Title: dnaK – Chaperone protein DnaK, Vibrio parahaemolyticus [NZ_MQUE01000023.1_prot_WP_005455943.1_29]

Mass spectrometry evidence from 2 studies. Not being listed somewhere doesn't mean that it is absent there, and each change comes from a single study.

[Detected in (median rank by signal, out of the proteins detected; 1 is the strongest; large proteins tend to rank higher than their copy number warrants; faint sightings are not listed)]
cultured cells [#2 of 2200 (1 study)]
biofilm [#2 of 1600 (1 study)]

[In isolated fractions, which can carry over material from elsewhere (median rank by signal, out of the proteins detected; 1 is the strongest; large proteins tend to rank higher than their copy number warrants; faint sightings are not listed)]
cultured cells, culture medium [#94 of 790 (1 study)]